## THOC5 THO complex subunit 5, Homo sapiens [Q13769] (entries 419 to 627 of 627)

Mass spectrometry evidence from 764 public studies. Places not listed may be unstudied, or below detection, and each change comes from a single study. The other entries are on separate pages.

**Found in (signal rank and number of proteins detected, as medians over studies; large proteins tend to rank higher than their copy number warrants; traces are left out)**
* HLE-B3 cells  #3000 of 4600 (1 study)
* aortic smooth muscle cells  #3200 of 5300 (1 study)
* HFFF2 cells  #3700 of 6700 (1 study)
* liver spheroids  #3400 of 5900 (1 study)
* T cells  #3300 of 5300 (2 studies, 3100 to 3400)
* EBC-1 cells  #3800 of 7100 (1 study)
* cultured adipocytes  #3500 of 6000 (1 study)
* H9 embryonic stem cells  #3100 of 4600 (1 study)
* iPSC-derived astrocytes (Homo sapiens with JC polyomavirus)  #3900 of 7600 (1 study)
* mammary xenograft tumor (Homo sapiens with Mus musculus)  #4100 of 8100 (1 study)
* LGG275 astrocytoma cells  #3400 of 5300 (1 study)
* cardiac endothelial cells  #4200 of 8400 (1 study)
* DU145 cells  #3600 of 6200 (2 studies, 3100 to 4100)
* HCT-15 cells  #3400 of 5400 (1 study)
* iPSC-derived macrophages  #4000 of 7200 (2 studies, 3600 to 4400)
* liver  #3400 of 5300 (3 studies, 3000 to 4800)
* umbilical vein endothelial cells  #3600 of 5900 (3 studies, 3600 to 4200)
* tonsil  #3300 of 5000 (1 study)
* skin  #3200 of 4700 (1 study)
* pelvis  #3500 of 5400 (1 study)
* OE33 cells  #3500 of 5500 (1 study)
* cortical organoids  #3300 of 4900 (3 studies, 2200 to 3800)
* hTERT RPE-1 cells  #4200 of 7800 (2 studies, 4000 to 4400)
* AGS cells  #3500 of 5300 (3 studies, 3100 to 4100)
* blood outgrowth endothelial cells  #4400 of 8300 (1 study)
* SKOV3-IP1 cells  #3800 of 6300 (1 study)
* blastocyst  #3700 of 5800 (1 study)
* choroid plexus organoids  #3900 of 6300 (1 study)
* DAOY cells  #4100 of 7000 (1 study)
* pancreatic islets  #3800 of 5800 (2 studies, 2800 to 4700)
* pancreatic tumor  #4500 of 8200 (2 studies, 4000 to 5000)
* iPSC-derived dopaminergic neurons  #4700 of 8800 (1 study)
* BJ-5ta cells  #4000 of 6400 (1 study)
* kidney cortex  #4000 of 6200 (1 study)
* brain microvascular endothelial cells  #4000 of 6300 (2 studies, 3300 to 4800)
* dermal fibroblasts  #3900 of 5900 (3 studies, 3100 to 5800)
* left atrium  #3700 of 5300 (1 study)
* colorectal tumor  #5100 of 10000 (1 study)
* patient-derived tumoroids  #4200 of 6600 (1 study)
* cholangiocytes  #4400 of 7500 (1 study)
* testis  #3900 of 5700 (1 study)
* exocrine pancreas  #4000 of 5800 (2 studies, 3300 to 4600)
* vertebra  #3900 of 5700 (1 study)
* microglia  #4400 of 7200 (1 study)
* white matter  #4400 of 6900 (1 study)
* hepatic stellate cells  #4300 of 6400 (1 study)
* intestinal organoid monolayers (Homo sapiens with microbial community)  #4200 of 6300 (1 study)
* SaOS-2 cells  #4500 of 7000 (1 study)
* head and neck squamous cell carcinoma tumor  #5100 of 9200 (1 study)
* iPSC-derived retinal pigment epithelium  #4700 of 7600 (1 study)
* cultured breast cell line  #4500 of 6900 (1 study)
* kidney  #4500 of 6400 (1 study)
* articular chondrocytes  #4800 of 7200 (1 study)
* IMR-90 cells  #4900 of 7500 (1 study)
* colon goblet cells  #4700 of 6800 (1 study)
* skin organoid epidermis  #4800 of 7100 (1 study)
* liver metastasis  #4900 of 7000 (1 study)

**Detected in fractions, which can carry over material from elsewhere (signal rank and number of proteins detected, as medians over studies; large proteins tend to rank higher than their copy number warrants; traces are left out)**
* RPE1 cells, chromatin  #210 of 4600 (1 study)
* HEK293 cells, nucleoplasm  #250 of 4000 (1 study)
* HEK293 cells, chromatin  #400 of 4500 (1 study)
* HAP1 cells, nucleus  #300 of 2400 (1 study)
* REH cells, nucleus  #260 of 1400 (1 study)
* engineered vascular tissue, ECM-enriched extract (guanidine)  #720 of 7800 (1 study)
* naive pluripotent stem cells, chromatin  #690 of 5600 (1 study)
* HCT116 cells, nucleus  #540 of 2700 (1 study)
* HEK293T cells, SEC61b-positive ER membrane vesicles  #440 of 1700 (1 study)
* HEK293F cells, nucleus  #820 of 5100 (1 study)
* Huh7 cells, nucleus  #770 of 4200 (1 study)
* KBM-7 cells, chromatin  #760 of 3200 (1 study)
* fibroblasts, nucleus (Homo sapiens with Murine respirovirus)  #1100 of 6600 (1 study)
* HEK293 cells, Sarkosyl-soluble fraction  #820 of 3300 (1 study)
* U2OS cells, chromatin  #850 of 3600 (2 studies, 820 to 880)
* foreskin fibroblasts, nucleus  #1000 of 4500 (1 study)
* fibroblasts, nucleus  #1300 of 6600 (1 study)
* HEK293T cells, extracellular vesicles  #1000 of 4200 (1 study)
* K562 cells, NP-40-soluble fraction  #1200 of 5400 (1 study)
* engineered vascular tissue, soluble extract  #1600 of 8100 (1 study)
* HEK293T cells, microsomes  #1500 of 5600 (1 study)

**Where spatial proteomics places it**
* nucleus  U2OS cells, NCI-H1568 cells, NCI-H1975 cells, NCI-H727 cells, HEK293 cells, SGBS preadipocytes, THP-1 cells, iNeurons
* high-density nucleosol, including ribosome  HCC827 cells, MCF7 cells, U251 cells

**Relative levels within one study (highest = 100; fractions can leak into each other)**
* liver sinusoidal endothelial cells 100, Kupffer cells 70, hepatic stellate cells 46, hepatocytes 4
* embryoid bodies 100, induced pluripotent stem cells 93, foreskin fibroblasts 53
* HL-60 cells 100, HEL92.1.7 cells 98, PLB-985 cells 92, ME-1 cells 89, down to MM6 cells 43
* A375 cells 100, G-361 cells 99, RPMI-7951 cells 96, SK-MEL-3 cells 73, down to SK-MEL-1 cells 46
* induced pluripotent stem cells 100, iPSC-derived endothelial cells 31, HUVEC 14
* HEK293T cells 100, HCT116 cells 59, RPE1 cells 51, U2OS cells 51
* HuH-1 cells 100, HLF cells 76, HepG2 cells 68, Hep3B cells 66, down to PH5CH hepatocytes 45
* K562 cells 100, Jurkat cells 93, LPS141 cells 66, BLM cells 55, down to SK-MEL-147 cells 44
* PANC-1 cells 100, AsPC-1 cells 93, MIA PaCa-2 cells 87, HPAC cells 48, down to SW1990 cells 35
* Jurkat cells 100, K562 cells 68, LNCaP cells 47, A549 cells 44, down to U2OS cells 12
* HuH-1 cells 100, HLF cells 75, HepG2 cells 68, Hep3B cells 65, down to PH5CM-LTb1 cells 43
* fractions of neural stem cells: nucleus 100, cytosol 36, whole 32
* fractions of HEK293T cells: microsomes 100, whole 77, REEP5-positive ER membrane vesicles 57
* fractions of HEK293T cells: SEC61b-positive ER membrane vesicles 100, microsomes 55, whole 33

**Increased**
* RTCB knockout vs non-targeting control, both pre-treated with interferon alpha [human A549 lung adenocarcinoma cells pre-treated with interferon alpha]: 1.6-fold (n=4)
* TGS1 knockdown vs control shRNA [human acute myeloid leukaemia cells]: 1.9-fold (n=3)
* BRG1 knockout after 8 months vs early time point [human HCT116 colorectal cancer cells]: 1.7-fold (n=2)
* AAV5 triple transfection (72 h) vs mock transfection [human FreeStyle 293-F (HEK293) suspension cells]: 1.5-fold (n=3)
* MG132 vs DMSO in cysteine-free medium [human HEK293T cells]: 1.5-fold (n=4)
* induced hepatocytes vs iPSCs, both control [induced hepatocytes differentiated from human iPSCs in culture vs human induced pluripotent stem cells]: 1.7-fold (n=5)
* iPSC 201B7 vs parental dermal fibroblasts [human induced pluripotent stem cells 201B7 vs human dermal fibroblasts HDF1388 in culture]: 2.4-fold (n=3)
* day 5 vs day 0 of doxycycline-induced NGN3 differentiation [human NGN3-inducible iPSC-derived neurons (NGN3m line) differentiated in culture]: 1.5-fold (n=3)
* HSV-1 (MOI 1, 5 days) vs mock infection [human iPSC-derived (KOLF2.1J) neurons differentiated for 21 days]: 1.5-fold (n=3)
* day 17 of differentiation vs day 0 iPSCs [human Ff-I01 iPSCs differentiated into hepatocyte-like cells in 2D culture]: 1.7-fold (n=2)
* hepatocellular carcinoma tumor vs adjacent non-tumor tissue [liver tissue from patients with hepatocellular carcinoma]: 3.6-fold (n=124)
* hepatocellular carcinoma tumor vs matched adjacent non-tumor tissue [liver tissue of hepatocellular carcinoma patients]: 2.9-fold (n=8)
* miR-200c knockout vs wild type, both treated with 5 µM doxorubicin for 6 h [human MCF7 breast cancer cells]: 1.6-fold (n=3)
* rosiglitazone vs DMSO (8 days) [in vitro differentiated human SGBS adipocytes]: 2.1-fold (n=3)
* oxaliplatin vs untreated, both with OGT knockdown [human SW620 colorectal cancer cells]: 23-fold (n=3)
* MVA infection (12 h) vs mock-infected (12 h) [PMA-differentiated human THP-1 macrophages]: 1.4-fold (n=2)
* MVA infection with cytosine arabinoside (12 h) vs mock-infected (12 h) [PMA-differentiated human THP-1 macrophages]: 1.3-fold (n=2)
* TNF plus Smac mimetic plus IDN-6556 (7 h) vs untreated [culture supernatant of human U937 cells]: quantified only in necroptosis 7h (n=4)

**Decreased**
* PRDX6 knockdown vs control siRNA [human A549 lung carcinoma cells]: quantified only in Control (n=3)
* EBV infection (28 days) vs uninfected [primary B cells isolated from human peripheral blood and cultured]: 1.3-fold (n=3)
* 96 h after BCR stimulation vs before stimulation [primary chronic lymphocytic leukemia B cells from peripheral blood of patients, cultured ex vivo]: 1.7-fold (n=6)
* cortical organoids (IDMA medium) vs undifferentiated iPSCs [10-week cortical organoids differentiated from human induced pluripotent stem cells vs human induced pluripotent stem cells (UCLiOO017-A-1 line)]: 3.7-fold (n=3)
* cortical organoids (BrainPhys medium) vs undifferentiated iPSCs [10-week cortical organoids differentiated from human induced pluripotent stem cells vs human induced pluripotent stem cells (UCLiOO017-A-1 line)]: 2.8-fold (n=3)
* LIN28B siRNA vs non-targeting control siRNA [human Daoy medulloblastoma cells]: 1.7-fold (n=3)
* 3D bioreactor vs 2D plate culture, exomeres [conditioned medium of human DiFi colorectal cancer cells]: quantified only in Exomere 2D (n=3)
* indisulam (24 h) vs DMSO [human HCT116 cells]: 1.6-fold (n=6)
* Httex1 72Q vs Httex1 16Q [urea-soluble insoluble fraction of human HEK293 cells transfected with huntingtin exon 1 constructs]: 2.2-fold (n=3)
* formalin fixation vs fresh-frozen, 120 min heat incubation [human HEK293 cells]: quantified only in fresh 120 min (n=4)
* day 7 vs day 0 of differentiation [human imBMEP-A immortalized bone marrow erythroid progenitor cells]: 1.5-fold (n=8)
* Ngn2-induced neurons (18 days) vs hiPSCs [human hiPSC-derived Ngn2-induced neurons vs human hiPSCs]: 2.2-fold (n=2)
* day 2 vs day 0 of neuronal differentiation [H9 human embryonic stem cells differentiating into induced neurons by NGN2 induction]: 1.4-fold (n=2)
* day 8 vs day 0 of neuronal differentiation [H9 human embryonic stem cells differentiating into induced neurons by NGN2 induction]: 1.6-fold (n=2)
* day 10 vs day 0 of neuronal differentiation [H9 human embryonic stem cells differentiating into induced neurons by NGN2 induction]: 1.4-fold (n=2)
* day 7 of neuronal induction vs undifferentiated iPSCs [human iPSC-derived cells carrying doxycycline-inducible NGN2, cultured feeder-free]: 1.5-fold (n=3)
* day 60 vs day 5 of maturation, cTnC D65A mutant [human iPSC-derived cardiomyocytes]: 1.6-fold (n=3)
* iPSC-derived endothelial cells (day 21) vs undifferentiated iPSCs [human iPSC-derived endothelial cells vs human induced pluripotent stem cells]: 2.8-fold (n=3)
* day 17 of differentiation vs day 0 [human induced pluripotent stem cells differentiated into keratinocytes in culture]: 1.5-fold (n=5)
* day 21 of neuronal differentiation vs undifferentiated iPSCs [human KOLF2.1J iPSCs differentiated into neurons in culture]: 1.8-fold (n=5)
* MYLIP knockdown vs non-targeting control [lysosomes isolated by Lyso-IP from human K562 CRISPRi cells (total lysosomal extract)]: 1.6-fold (n=3)
* ATP6V1E1 knockdown vs non-targeting control [lysosomes isolated by Lyso-IP from human K562 CRISPRi cells (total lysosomal extract)]: 2.8-fold (n=3)
* palbociclib (7 days) vs DMSO, in serum-containing medium [human MDA-MB-231 breast cancer cells]: 1.6-fold (n=2)
* palbociclib (7 days) vs DMSO, serum-free medium for the last 24 h [human MDA-MB-231 breast cancer cells]: 1.5-fold (n=3)
* radioresistant vs parental (radiosensitive) [human MDA-MB-231 triple-negative breast cancer cells]: quantified only in parental (n=3)
* IGF1 supplementation vs none, day 9 of differentiation [primary human myotubes differentiated in culture from skeletal muscle myoblasts in serum-free medium]: 3.6-fold (n=4)
* wheldone (1 µM, 24 h) vs DMSO [human OV231 ovarian cancer cells]: 1.7-fold (n=3)
* day 8 vs day 0 of neuronal induction, 2D culture [human ReNcell neural stem cells differentiated into neurons]: 1.6-fold (n=2)
* day 18 vs day 0 of neuronal induction, 2D culture [human ReNcell neural stem cells differentiated into neurons]: 2.1-fold (n=2)
* day 3 vs day 0 of neuronal induction, 3D culture [human ReNcell neural stem cells differentiated into neurons]: 1.3-fold (n=2)
* palbociclib 6 days vs 2 days [human RPE1 cells arrested in G1 with palbociclib]: 1.3-fold (n=3)

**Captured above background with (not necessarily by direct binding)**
* GFP-TAF2-IDR pull-down vs control pull-down [anti-GFP pull-downs from human cultured cells]: 2.1-fold (n=4)
* PPAT antibody vs IgG control [PPAT co-immunoprecipitations from human MTHFD1 K56R cells vs IgG co-immunoprecipitations from human MTHFD1 K56R cells]: quantified only in PPAT IP, NUDT5 WT (n=3)
* anti-FLAG (FLAG-TCF7L1) pull-down vs IgG control [chromatin immunoprecipitates from doxycycline-induced human H9-TCF7L1 embryonic stem cells]: quantified only in FLAG-TCF7L1 (n=3)
* anti-IGF2BP3 pull-down vs control IgG, tunicamycin [anti-IGF2BP3 or control IgG immunoprecipitates from human HCT116 cells]: quantified only in IGF2BP3 tunicamycin (n=3)
* tLT330-BirA*Flag pull-down vs BirA*Flag alone [streptavidin pull-downs from human HEK293 cells]: 3.1-fold (n=3)
* anti-CCT3 IP vs mock IgG IP, nuclear fraction [pull-downs from the nuclear fraction of DSP-crosslinked human HEK293-F cells]: quantified only in nucleus CCT3 (n=4)
* G4PID pull-down vs miniTurbo alone [streptavidin pull-downs from human HEK293T cells expressing miniTurbo]: quantified only in G4PID (n=3)
* Flag-YTHDC1 pull-down vs empty vector pull-down [anti-FLAG pull-downs from human HEK293T cells]: 9.7-fold (n=3)
* NS1 T585E-GFP pull-down vs GFP alone [anti-GFP pull-downs from human Hep3B hepatocellular carcinoma cells]: 17-fold (n=4)
* 1 µM XO44 probe vs no probe (DMSO only) [XO44 probe pull-downs from human MV4-11 cells]: quantified only in Probe only (n=2)
* Flag-VHL pull-down vs control pull-down [anti-FLAG pull-downs from human RCC4 cells]: quantified only in Flag-VHL (n=3)
* CDK11 pull-down vs rabbit IgG, DMSO-treated cells [pull-downs from nuclear and chromatin lysates of human THP-1 cells]: 24-fold (n=3)
* TurboID-RPA2 dark vs TurboID-mCherry-Cry2 control [streptavidin pull-downs of biotinylated proteins from human U-2 OS cells expressing TurboID-RPA2-mCherry-Cry2 vs streptavidin pull-downs of biotinylated proteins from human U-2 OS cells expressing TurboID-mCherry-Cry2]: 2.1-fold (n=6, technical repeats)
* TurboID-TAp53β pull-down vs TurboID alone [streptavidin pull-downs from human U2OS Flp-In T-REx cells expressing TurboID fusions, induced with tetracycline for 24 h]: 3.3-fold (n=3)
* TurboID-Δ133p53α pull-down vs TurboID alone [streptavidin pull-downs from human U2OS Flp-In T-REx cells expressing TurboID fusions, induced with tetracycline for 24 h]: 2.6-fold (n=3)
* MCL1 pull-down vs control IgG, in HUWE1 siRNA cells [immunoprecipitates from human U2OS cells]: quantified only in MCL1 IP, HUWE1 knockdown (n=3)

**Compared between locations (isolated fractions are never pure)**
* blood outgrowth endothelial cells vs umbilical vein endothelial cells, both untreated [Homo sapiens]: 1.6-fold lower (n=3)
* nucleus vs cytosol, resting cells [Homo sapiens CD4+ T cells]: 14-fold higher (n=3)
* isolated cerebral vessels vs bulk cortical tissue [cortical brain tissue of healthy adult humans]: 6.5-fold higher (n=4)
* nucleus vs cytoplasm in mock-infected cells [Homo sapiens cultured cells]: 50-fold higher (n=4)
* supermeres vs extracellular vesicle pellet, 2D culture [conditioned medium of human DiFi colorectal cancer cells]: 9.5-fold lower (n=3)
* fibroblasts vs iPSCs [Homo sapiens]: 1.8-fold lower (n=3)
* nuclear vs cytoplasmic fraction, mock-infected [Homo sapiens foreskin fibroblasts]: quantified only in Nucleus mock (n=3)
* nuclear fraction vs cytoplasmic fraction [Homo sapiens HEK293F cells]: 10-fold higher (n=4)
* microsomes vs cell lysate [human HEK293T cells expressing cleavable epitope-tagged SEC61b]: 1.6-fold higher (n=3)
* HUVECs vs iPSCs [Homo sapiens]: 4.7-fold lower (n=3)
* 30,000 g pellet vs 10,000 g pellet [extracellular vesicles from conditioned medium of human Jurkat cells]: 1.6-fold lower (n=3)
* KURAMOCHI vs NIHOVCAR3 cells [Homo sapiens]: 2.3-fold lower (n=6)
* liver sinusoidal endothelial cells vs hepatocytes [Homo sapiens]: 16-fold higher (n=3)
* MoVes vs small EVs [extracellular vesicles from human MDA-MB-231 breast cancer cells]: 2.9-fold lower (n=3)
* nucleus vs whole cell input [human neural stem cells]: 3-fold higher (n=4)
* nucleus vs cytosol [human neural stem cells]: 2.8-fold higher (n=4)

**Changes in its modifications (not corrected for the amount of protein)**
* K151 acetylation (Q13769): HDAC3 knockout with catalytically inactive HDAC3 vs wild type [human HAP1 cells]: 1.5-fold lower (n=3)
* S16 phosphorylation (Q13769): vvDD-IL2 vaccinia virus infection vs mock [human PANC-1 pancreatic carcinoma cells]: 1.6-fold higher (n=4)
* S28 phosphorylation (Q13769): activation for 15 min vs unstimulated [human Jurkat T cells]: 2.2-fold lower (n=3)
* S28 phosphorylation (Q13769): copanlisib (24 h) vs vehicle control (24 h) [human pancreatic ductal adenocarcinoma cells]: 2-fold higher (n=3)
* S28 phosphorylation (Q13769): copanlisib plus subasumstat (24 h) vs vehicle control (24 h) [human pancreatic ductal adenocarcinoma cells]: 1.7-fold higher (n=3)
* S312 phosphorylation (Q13769): activation for 6 h vs unstimulated [human Jurkat T cells]: 2.1-fold higher (n=3)
* S312 and/or S314 phosphorylation (Q13769): overnight delay vs direct processing, both snap-frozen [mononuclear cells from acute myeloid leukemia patient blood, snap-frozen]: 2.1-fold lower (n=2)
* S314 phosphorylation (Q13769): activation for 6 h vs unstimulated [human Jurkat T cells]: 2.1-fold higher (n=3)
* T328 phosphorylation (Q13769): hypoxia and glucose deprivation vs normoxia and glucose-replete [human 5637 bladder cancer cells]: 2.7-fold higher (n=3)
* T328 phosphorylation (Q13769): HBSS starvation (1 h) vs fed DMEM [human A549 cells]: 5.1-fold higher (n=6)
* T328 phosphorylation (Q13769): 30 min anti-IgM stimulation vs unstimulated, both with DMSO solvent [human BL-2 Burkitt lymphoma cells]: 4.5-fold higher (n=2)
* T328 phosphorylation (Q13769): 10% serum (10 min) vs untreated [human BT-474 cells]: 7.4-fold higher (n=4)
* T328 phosphorylation (Q13769): 10% serum (10 min) vs untreated [human cardiac myocytes (HCM) in culture]: 3.6-fold higher (n=4)
* T328 phosphorylation (Q13769): bFGF (50 ng/ml, 5 min) vs PBS, both with Prostetin pretreatment [human D425 medulloblastoma cells]: 1.4-fold higher (n=3)
* T328 phosphorylation (Q13769): 10% serum (10 min) vs untreated [human DLD-1 cells]: 8.1-fold higher (n=4)
* T328 phosphorylation (Q13769): 10% serum (10 min) vs untreated [human HaCaT cells]: 22-fold higher (n=4)
* T328 phosphorylation (Q13769): 10% serum (10 min) vs untreated [human HepG2 cells]: 1.9-fold higher (n=4)
* T328 phosphorylation (Q13769): activation for 15 min vs unstimulated [human Jurkat T cells]: 3.5-fold higher (n=3)
* T328 phosphorylation (Q13769): FGF4 (1 h) vs untreated [human MCF-7 breast cancer cells]: 16-fold higher (n=3)
* T328 phosphorylation (Q13769): EGF 5 nM (10 min) vs unstimulated in LTED cells [human MCF7 breast cancer cells]: 21-fold higher (n=3)
* T328 phosphorylation (Q13769): 10% serum (10 min) vs untreated [human MIA PaCa-2 cells]: 2.3-fold higher (n=4)
* T328 phosphorylation (Q13769): 10% serum (10 min) vs untreated [human ML-1 cells]: 4.6-fold higher (n=4)
* T328 phosphorylation (Q13769): vvDD-IL2 vaccinia virus infection vs mock [human PANC-1 pancreatic carcinoma cells]: 2.5-fold higher (n=4)
* T328 phosphorylation (Q13769): USP7 inhibitor (2 h) vs untreated [human retinal pigment epithelial cells]: 1.3-fold higher (n=3)
* T328 phosphorylation (Q13769): USP7 inhibitor (4 h) vs untreated [human retinal pigment epithelial cells]: 1.4-fold higher (n=2)
* T328 phosphorylation (Q13769): okadaic acid vs untreated [human retinal pigment epithelial cells]: 2-fold higher (n=3)
* T328 phosphorylation (Q13769): DYRK1A(WT)-SFB overexpression vs parental [human RPE-1 retinal pigment epithelial cells]: 1.4-fold lower (n=4)
* T328 phosphorylation (Q13769): kinase-dead DYRK1A(K188R)-SFB vs wild-type DYRK1A-SFB overexpression [human RPE-1 retinal pigment epithelial cells]: 1.7-fold higher (n=4)
* T328 phosphorylation (Q13769): SCF (30 min) vs untreated [human skin-derived mast cells cultured from skin]: quantified only in SCF 30 min (n=3)
* T328 phosphorylation (Q13769): SCF (30 min) vs untreated [human skin-derived mast cells cultured from foreskin tissue]: quantified only in SCF 30 min (n=3)
* T328 phosphorylation (Q13769): additional 10% serum (10 min) vs untreated [human SU-DHL-4 cells]: 2.4-fold higher (n=4)
* T328 phosphorylation (Q13769): LB-100 (4 µM, 12 h) vs untreated [human SW-480 colorectal adenocarcinoma cells]: 5.6-fold higher (n=4)
* T328 phosphorylation (Q13769): lipid-tethered Siglec-9 glycopolypeptide vs vehicle, both with LPS for 5 min [CMAS knockout THP-1 macrophages stimulated with LPS]: 2.1-fold higher (n=3)
* T328 phosphorylation (Q13769): trametinib (1 µM, 2 h) vs DMSO [human WM239a melanoma cells stably expressing BRAF V600E]: 6.1-fold lower (n=4)